Title: Sodium butyrate plus IL-5 differentiation of human HL-60 clone 15 cells: protein changes (rows 1–264 of 528)

HL-60 clone 15 promyelocytic leukemia cells were differentiated for 5 days with 0.5 mM sodium butyrate, a histone deacetylase inhibitor, together with 50 ng/mL IL-5, the cytokine that drives eosinophil development and survival. They were compared with untreated cells. Whole-cell lysates were measured by label-free data-independent acquisition mass spectrometry.

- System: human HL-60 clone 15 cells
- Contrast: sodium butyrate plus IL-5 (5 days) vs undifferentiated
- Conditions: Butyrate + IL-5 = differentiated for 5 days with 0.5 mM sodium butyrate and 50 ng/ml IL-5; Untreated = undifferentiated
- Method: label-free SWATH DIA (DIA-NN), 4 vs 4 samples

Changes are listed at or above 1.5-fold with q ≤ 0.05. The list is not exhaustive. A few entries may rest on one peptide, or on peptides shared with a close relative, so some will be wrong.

Of 4544 proteins tested, 326 were higher and 202 lower in “Butyrate + IL-5” than in “Untreated”.

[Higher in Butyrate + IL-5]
15-hydroxyprostaglandin dehydrogenase [NAD(+)] (HPGD): 13x, q=0.0006; Phospholipid phosphatase 1 (PLPP1): 11x, q=0.001; Germinal center-associated signaling and motility-like protein (GCSAML): 10x, q=0.004; C-C chemokine receptor type 1 (CCR1): 7.8x, q=0.006; Low affinity immunoglobulin gamma Fc region receptor II-b (FCGR2B): 7.6x, q=0.004; Creatine kinase B-type (CKB): 7.5x, q=0.0006; Guanine nucleotide-binding protein G(I)/G(S)/G(T) subunit beta-3 (GNB3/GNB1/GNB2/…): 6.8x, q=0.003; Adhesion G protein-coupled receptor E2 (ADGRE2): 6.8x, q=0.0008.
Mast cell carboxypeptidase A (CPA3): 6.7x, q=0.008; Fascin (FSCN1): 6.6x, q=0.0007; Putative HLA class I histocompatibility antigen, alpha chain H (HLA-H): 6.5x, q=0.001; Ferritin heavy chain (FTH1): 5.9x, q=0.002; Deoxyribonuclease-2-alpha (DNASE2): 5.4x, q=0.0006; Uncharacterized protein FLJ45252 (Q6ZSR9): 5.4x, q=0.005; Regulator of hemoglobinization and erythroid cell expansion protein (RHEX): 5.2x, q=0.04; Putative inactive carboxylesterase 4 (CES1P1): 5.1x, q=0.01.
Tropomyosin beta chain (TPM2/TPM4): 4.8x, q=0.008; V-type proton ATPase 16 kDa proteolipid subunit c (ATP6V0C): 4.7x, q=0.009; Neuroblast differentiation-associated protein AHNAK (AHNAK): 4.6x, q=0.0009; Ferritin light chain (FTL): 4.3x, q=0.0009; Parathymosin (PTMS): 4.1x, q=0.002; NADH-cytochrome b5 reductase 1 (CYB5R1): 4x, q=0.0009; Hexokinase-1 (HK1): 4x, q=0.0008; Transmembrane protein 154 (TMEM154): 3.8x, q=0.008.
Gamma-enolase (ENO2): 3.8x, q=0.003; Integrin alpha-X (ITGAX): 3.8x, q=0.003; Galectin-1 (LGALS1): 3.7x, q=0.0009; G-protein coupled receptor family C group 5 member C (GPRC5C): 3.7x, q=0.01; Cathepsin B (CTSB): 3.7x, q=0.0006; Nuclear factor of activated T-cells, cytoplasmic 3 (NFATC3): 3.7x, q=0.01; N-acylglucosamine 2-epimerase (RENBP): 3.4x, q=0.03; Tropomyosin alpha-4 chain (TPM4): 3.3x, q=0.0009.
V-type proton ATPase subunit F (ATP6V1F): 3.3x, q=0.02; Solute carrier family 2, facilitated glucose transporter member 3 (SLC2A3/SLC2A14): 3.2x, q=0.002; 5'-3' exonuclease PLD3 (PLD3): 3.2x, q=0.02; Guanine nucleotide-binding protein G(I)/G(S)/G(O) subunit gamma-2 (GNG2): 3.2x, q=0.004; Alpha-2-macroglobulin (A2M): 3.1x, q=0.0008; SAM domain-containing protein SAMSN-1 (SAMSN1): 3.1x, q=0.0009; Putative glutathione hydrolase 3 proenzyme (GGT3P/GGT1/GGT2P): 3.1x, q=0.001; AP2-associated protein kinase 1 (AAK1): 3x, q=0.01.
Protein tweety homolog 3 (TTYH3): 3x, q=0.01; Docking protein 2 (DOK2): 2.9x, q=0.01; Solute carrier family 67 member A1 (SLC67A1): 2.9x, q=0.04; Protein cornichon homolog 4 (CNIH4): 2.9x, q=0.01; Alpha-2-macroglobulin receptor-associated protein (LRPAP1): 2.8x, q=0.0006; Interferon-induced transmembrane protein 2 (IFITM2): 2.8x, q=0.002; Liver carboxylesterase 1 (CES1): 2.8x, q=0.0009; SH3 domain-binding glutamic acid-rich-like protein 3 (SH3BGRL3): 2.8x, q=0.0009.
Guanylate-binding protein 2 (GBP2): 2.8x, q=0.02; CCAAT/enhancer-binding protein beta (CEBPB): 2.7x, q=0.002; Thymidine phosphorylase (TYMP): 2.7x, q=0.003; Endothelial transcription factor GATA-2 (GATA2): 2.7x, q=0.03; Galectin-10 (CLC): 2.6x, q=0.0008; WASH complex subunit 3 (WASHC3): 2.6x, q=0.05; Caspase-10 (CASP10): 2.6x, q=0.03; Ganglioside GM2 activator (GM2A): 2.5x, q=0.001.
Septin-1 (SEPTIN1): 2.5x, q=0.02; Cysteine-rich protein 1 (CRIP1): 2.5x, q=0.002; Leukocyte surface antigen CD53 (CD53): 2.5x, q=0.006; Tumor necrosis factor receptor superfamily member 1B (TNFRSF1B): 2.5x, q=0.006; Cytochrome c oxidase assembly protein COX19 (COX19): 2.5x, q=0.02; Complement decay-accelerating factor (CD55): 2.5x, q=0.008; Complement receptor type 1 (CR1): 2.4x, q=0.002; Serine/threonine-protein kinase D2 (PRKD2): 2.4x, q=0.02.
Galectin-3 (LGALS3): 2.4x, q=0.001; Lactoylglutathione lyase (GLO1): 2.4x, q=0.005; Actin, cytoplasmic 2 (ACTG1/ACTA1): 2.4x, q=0.0006; Aminopeptidase N (ANPEP): 2.4x, q=0.0006; Intercellular adhesion molecule 1 (ICAM1): 2.4x, q=0.03; Pro-interleukin-16 (IL16): 2.4x, q=0.009; Nurim (NRM): 2.4x, q=0.02; Proteasome subunit beta type-9 (PSMB9): 2.4x, q=0.002.
Annexin A1 (ANXA1): 2.4x, q=0.004; Choline transporter-like protein 2 (SLC44A2): 2.4x, q=0.02; Eosinophil peroxidase (EPX): 2.3x, q=0.005; MOB kinase activator 3A (MOB3A): 2.3x, q=0.03; Macrophage-capping protein (CAPG): 2.3x, q=0.002; Gamma-interferon-inducible lysosomal thiol reductase (IFI30): 2.3x, q=0.002; PDZ and LIM domain protein 7 (PDLIM7): 2.3x, q=0.0006; Probable bifunctional dTTP/UTP pyrophosphatase/methyltransferase protein (ASMTL): 2.3x, q=0.01.
Sialic acid-binding Ig-like lectin 5 (SIGLEC5): 2.3x, q=0.01; Thiol S-methyltransferase TMT1A (TMT1A): 2.3x, q=0.003; Protein NDRG1 (NDRG1): 2.3x, q=0.002; Dehydrogenase/reductase SDR family member 1 (DHRS1): 2.2x, q=0.007; Syntenin-1 (SDCBP): 2.2x, q=0.003; Nucleobindin-1 (NUCB1): 2.2x, q=0.01; Long-chain fatty acid transport protein 2 (SLC27A2): 2.2x, q=0.001; Protein lifeguard 3 (TMBIM1): 2.2x, q=0.04.
2,4-dienoyl-CoA reductase [(3E)-enoyl-CoA-producing], mitochondrial (DECR1): 2.2x, q=0.003; Actin, alpha skeletal muscle (ACTA1): 2.2x, q=0.0006; Chromatin-remodeling ATPase INO80 (INO80): 2.1x, q=0.04; Syntaxin-3 (STX3): 2.1x, q=0.01; Secretory carrier-associated membrane protein 2 (SCAMP2): 2.1x, q=0.002; Voltage-gated hydrogen channel 1 (HVCN1): 2.1x, q=0.01; NADH dehydrogenase [ubiquinone] iron-sulfur protein 3, mitochondrial (NDUFS3): 2.1x, q=0.02; Patatin-like phospholipase domain-containing protein 6 (PNPLA6): 2.1x, q=0.007.
CMRF35-like molecule 1 (CD300LF): 2.1x, q=0.02; Protein kinase C beta type (PRKCB): 2.1x, q=0.006; Amyloid beta A4 precursor protein-binding family B member 1-interacting protein (APBB1IP): 2.1x, q=0.007; Selenide, water dikinase 2 (SEPHS2): 2.1x, q=0.005; Phosphatidylinositol-3,5-bisphosphate 3-phosphatase MTMR3 (MTMR3): 2.1x, q=0.02; Astrocytic phosphoprotein PEA-15 (PEA15): 2.1x, q=0.03; Caspase-1 (CASP1): 2.1x, q=0.002; Calcineurin B homologous protein 1 (CHP1): 2.1x, q=0.01.
Cytoplasmic dynein 2 heavy chain 1 (DYNC2H1): 2.1x, q=0.02; Beta-actin-like protein 2 (ACTBL2): 2.1x, q=0.004; Galactose mutarotase (GALM): 2.1x, q=0.007; tRNA 2'-phosphotransferase 1 (TRPT1): 2.1x, q=0.04; Ras-related C3 botulinum toxin substrate 1 (RAC1): 2.1x, q=0.01; TBC1 domain family member 23 (TBC1D23): 2x, q=0.006; Hydroxysteroid dehydrogenase-like protein 2 (HSDL2): 2x, q=0.003; Switch-associated protein 70 (SWAP70): 2x, q=0.002.
Tissue alpha-L-fucosidase (FUCA1): 2x, q=0.002; Ras-related protein Rab-31 (RAB31/RAB22A): 2x, q=0.007; Refilin-B (RFLNB): 2x, q=0.04; Integrin beta-5 (ITGB5): 2x, q=0.004; Ras association domain-containing protein 5 (RASSF5): 2x, q=0.01; Tubulin beta-1 chain (TUBB1): 2x, q=0.03; Long-chain-fatty-acid--CoA ligase 4 (ACSL4): 2x, q=0.002; Glutamine synthetase (GLUL): 2x, q=0.005.
Tumor necrosis factor alpha-induced protein 2 (TNFAIP2): 2x, q=0.02; Multidrug resistance-associated protein 1 (ABCC1): 2x, q=0.007; Receptor-type tyrosine-protein phosphatase epsilon (PTPRE): 2x, q=0.007; Integrin beta-2 (ITGB2): 2x, q=0.003; Pleckstrin (PLEK): 2x, q=0.001.

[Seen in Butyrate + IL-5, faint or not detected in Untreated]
Transcobalamin-1 (TCN1): 4/4 replicates; C-C motif chemokine 5 (CCL5): 4/4 replicates; Proto-oncogene tyrosine-protein kinase Src (SRC): 4/4 replicates; Hematopoietic prostaglandin D synthase (HPGDS): 4/4 replicates; Protein NDRG2 (NDRG2): 4/4 replicates; Lipoma-preferred partner (LPP): 4/4 replicates; Reticulon-2 (RTN2): 4/4 replicates; CD48 antigen (CD48): 4/4 replicates; TLE family member 5 (TLE5): 4/4 replicates; Hematopoietic SH2 domain-containing protein (HSH2D): 4/4 replicates; Raftlin (RFTN1): 4/4 replicates; Inactive phospholipase C-like protein 2 (PLCL2): 4/4 replicates; Rab GTPase-activating protein 1 (RABGAP1): 4/4 replicates; Protein mono-ADP-ribosyltransferase PARP4 (PARP4): 4/4 replicates.

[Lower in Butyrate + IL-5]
Immunoglobulin lambda-like polypeptide 1 (IGLL1): 6.5x, q=0.002; PCNA-associated factor (PCLAF): 5.8x, q=0.009; Squalene synthase (FDFT1): 5.1x, q=0.002; U3 small nucleolar ribonucleoprotein protein MPP10 (MPHOSPH10): 4.6x, q=0.02; Huntingtin-interacting protein 1 (HIP1): 4.3x, q=0.01; Neutrophil defensin 3 (DEFA3): 4.2x, q=0.0009; Sodium-coupled neutral amino acid symporter 2 (SLC38A2): 3.8x, q=0.01; Ergosterol biosynthetic protein 28 homolog (ERG28): 3.5x, q=0.02; Hydroxymethylglutaryl-CoA synthase, cytoplasmic (HMGCS1): 3.3x, q=0.0006; Stearoyl-CoA desaturase (SCD): 3.2x, q=0.002; Cell adhesion molecule CEACAM1 (CEACAM1/CEACAM8): 3.2x, q=0.006; Phosphoserine aminotransferase (PSAT1): 3.1x, q=0.0008; Transferrin receptor protein 1 (TFRC): 3x, q=0.0006; DNA-directed RNA polymerase III subunit RPC2 (POLR3B): 3x, q=0.03; Cathepsin G (CTSG): 2.9x, q=0.0006; Kelch-like ECH-associated protein 1 (KEAP1): 2.8x, q=0.007; Fatty acyl-CoA reductase 2 (FAR2): 2.7x, q=0.04; Sialidase-1 (NEU1): 2.7x, q=0.01; Asparagine synthetase [glutamine-hydrolyzing] (ASNS): 2.7x, q=0.008; Iron-responsive element-binding protein 2 (IREB2): 2.6x, q=0.008; Squalene monooxygenase (SQLE): 2.6x, q=0.002; Small subunit processome component 20 homolog (UTP20): 2.6x, q=0.04; DNA-binding protein SATB1 (SATB1/SATB2): 2.5x, q=0.04; Adenylate kinase isoenzyme 6 (AK6): 2.5x, q=0.006; RAS guanyl-releasing protein 2 (RASGRP2): 2.5x, q=0.002; CCAAT/enhancer-binding protein epsilon (CEBPE): 2.5x, q=0.003.
Deoxyhypusine synthase (DHPS): 2.5x, q=0.04; Scavenger receptor class B member 1 (SCARB1): 2.5x, q=0.02; Dol-P-Man:Man(5)GlcNAc(2)-PP-Dol alpha-1,3-mannosyltransferase (ALG3): 2.5x, q=0.02; UDP-N-acetylhexosamine pyrophosphorylase (UAP1): 2.5x, q=0.001; Methionine aminopeptidase 2 (METAP2): 2.4x, q=0.002; Lanosterol 14-alpha demethylase (CYP51A1): 2.4x, q=0.001; Lanosterol synthase (LSS): 2.4x, q=0.001; Gamma-crystallin C (CRYGC/CRYGB/CRYGA): 2.4x, q=0.01; PML-RARA-regulated adapter molecule 1 (PRAM1): 2.4x, q=0.01; Mitochondrial import inner membrane translocase subunit Tim8 B (TIMM8B): 2.3x, q=0.004; Neutrophil elastase (ELANE): 2.3x, q=0.0008; Thymidylate synthase (TYMS): 2.3x, q=0.007; Acyl-CoA (8-3)-desaturase (FADS1): 2.3x, q=0.002; Condensin-2 complex subunit G2 (NCAPG2): 2.3x, q=0.01; Actin-related protein 5 (ACTR5): 2.3x, q=0.007; tRNA (guanine(26)-N(2))-dimethyltransferase (TRMT1): 2.3x, q=0.02; Amyloid-beta precursor protein (APP): 2.2x, q=0.01; Cyclin-dependent kinase 6 (CDK6): 2.2x, q=0.003; Probable ATP-dependent RNA helicase DDX47 (DDX47): 2.2x, q=0.01; Methylsterol monooxygenase 1 (MSMO1): 2.2x, q=0.01; Cell division control protein 45 homolog (CDC45): 2.2x, q=0.04; Acetyl-coenzyme A synthetase, cytoplasmic (ACSS2): 2.2x, q=0.01; Resistin (RETN): 2.2x, q=0.002; Antileukoproteinase (SLPI): 2.2x, q=0.05; Cell adhesion molecule CEACAM8 (CEACAM8): 2.2x, q=0.002; Nucleolar pre-ribosomal-associated protein 1 (URB1): 2.1x, q=0.03.
Acyl-CoA 6-desaturase (FADS2): 2.1x, q=0.002; Nucleolar protein 6 (NOL6): 2.1x, q=0.03; Uracil-DNA glycosylase (UNG): 2.1x, q=0.05; High affinity cationic amino acid transporter 1 (SLC7A1): 2.1x, q=0.007; Corrinoid adenosyltransferase MMAB (MMAB): 2.1x, q=0.007; E3 ubiquitin-protein ligase UHRF1 (UHRF1): 2.1x, q=0.006; Probable ATP-dependent RNA helicase DDX10 (DDX10): 2x, q=0.05; Fanconi anemia group I protein (FANCI): 2x, q=0.02; Myeloblastin (PRTN3): 2x, q=0.0006; Neutral amino acid transporter B(0) (SLC1A5): 2x, q=0.002; Mothers against decapentaplegic homolog 4 (SMAD4): 2x, q=0.02; Proton myo-inositol cotransporter (SLC2A13): 2x, q=0.002; Lysosomal dipeptide transporter MFSD1 (MFSD1): 2x, q=0.006; Cytochrome b-c1 complex subunit 9 (UQCR10): 2x, q=0.01; Argininosuccinate synthase (ASS1): 2x, q=0.01; BAG family molecular chaperone regulator 2 (BAG2): 2x, q=0.001; Methyl-CpG-binding domain protein 3 (MBD3): 2x, q=0.02; Mevalonate kinase (MVK): 2x, q=0.006; Activator of basal transcription 1 (ABT1): 2x, q=0.03; Transmembrane 9 superfamily member 1 (TM9SF1): 2x, q=0.05; RRP15-like protein (RRP15): 1.9x, q=0.01; U3 small nucleolar RNA-associated protein 4 homolog (UTP4): 1.9x, q=0.02; Transmembrane protein 87A (TMEM87A): 1.9x, q=0.03; Pericentriolar material 1 protein (PCM1): 1.9x, q=0.04; Importin-4 (IPO4): 1.9x, q=0.003; Mitochondrial fission process protein 1 (MTFP1): 1.9x, q=0.02.
Equilibrative nucleobase transporter 1 (SLC43A3): 1.9x, q=0.002; ER lumen protein-retaining receptor 2 (KDELR2): 1.9x, q=0.02; DNA ligase 1 (LIG1): 1.9x, q=0.006; Thymidine kinase, cytosolic (TK1): 1.9x, q=0.006; Branched-chain-amino-acid aminotransferase, cytosolic (BCAT1): 1.9x, q=0.01; Peptidyl-prolyl cis-trans isomerase E (PPIE): 1.9x, q=0.004; BPTF-associated chromatin complex component 1 (BACC1): 1.9x, q=0.04; WD repeat-containing protein 74 (WDR74): 1.9x, q=0.02; Nucleolar protein 10 (NOL10): 1.9x, q=0.03; Immunoglobulin alpha Fc receptor (FCAR): 1.9x, q=0.004; Glutaminyl-peptide cyclotransferase-like protein (QPCTL): 1.9x, q=0.02; Pre-mRNA-splicing factor ISY1 homolog (ISY1): 1.8x, q=0.02; ATP-dependent RNA helicase DDX50 (DDX50/DDX21): 1.8x, q=0.001; Ribonucleoside-diphosphate reductase subunit M2 (RRM2): 1.8x, q=0.004; Cell growth-regulating nucleolar protein (LYAR): 1.8x, q=0.004; Protein diaphanous homolog 2 (DIAPH2): 1.8x, q=0.02; Survival motor neuron protein (SMN1): 1.8x, q=0.009; RNA 3'-terminal phosphate cyclase-like protein (RCL1): 1.8x, q=0.02; Arginase-1 (ARG1): 1.8x, q=0.008; Chromobox protein homolog 5 (CBX5): 1.8x, q=0.003; Probable ATP-dependent RNA helicase DDX20 (DDX20): 1.8x, q=0.05; Kinesin-like protein KIF22 (KIF22): 1.8x, q=0.03; Translocating chain-associated membrane protein 1 (TRAM1): 1.8x, q=0.003; Nucleolar and coiled-body phosphoprotein 1 (NOLC1): 1.8x, q=0.002; Dynein axonemal assembly factor 5 (DNAAF5): 1.8x, q=0.01; Tax1-binding protein 1 (TAX1BP1): 1.8x, q=0.05.
Probable E3 ubiquitin-protein ligase HECTD4 (HECTD4): 1.8x, q=0.04; Nucleolar protein 14 (NOP14): 1.8x, q=0.007; Sterol-4-alpha-carboxylate 3-dehydrogenase, decarboxylating (NSDHL): 1.8x, q=0.003; ESF1 homolog (ESF1): 1.8x, q=0.04; Haptoglobin (HP): 1.8x, q=0.03; ERI1 exoribonuclease 3 (ERI3): 1.8x, q=0.02; Testis-expressed protein 264 (TEX264): 1.8x, q=0.01; Periodic tryptophan protein 2 homolog (PWP2): 1.8x, q=0.01; PIH1 domain-containing protein 1 (PIH1D1): 1.8x, q=0.03; Azurocidin (AZU1): 1.8x, q=0.002; Isopentenyl-diphosphate Delta-isomerase 1 (IDI1): 1.8x, q=0.002; Neurolysin, mitochondrial (NLN): 1.8x, q=0.02; BOS complex subunit TMEM147 (TMEM147): 1.8x, q=0.02; Neutral amino acid transporter A (SLC1A4): 1.7x, q=0.006; Clustered mitochondria protein homolog (CLUH): 1.7x, q=0.01; Sphingolipid delta(4)-desaturase DES1 (DEGS1): 1.7x, q=0.009; Tyrosyl-DNA phosphodiesterase 2 (TDP2): 1.7x, q=0.04; Ribosome biogenesis protein WDR12 (WDR12): 1.7x, q=0.005; Nucleolar complex protein 4 homolog (NOC4L): 1.7x, q=0.02; Ethanolamine-phosphate cytidylyltransferase (PCYT2): 1.7x, q=0.003; General transcription factor 3C polypeptide 4 (GTF3C4): 1.7x, q=0.05.

The chemokine CCL5, hematopoietic prostaglandin D synthase and transcobalamin-1 are detected only in the differentiated cells, while 15-hydroxyprostaglandin dehydrogenase rises about 13-fold. Proliferation and sterol-synthesis proteins fall. The granulocyte differentiation factor C/EBP-epsilon, the granule proteins defensin 3 and cathepsin G, and CEACAM8 also decrease.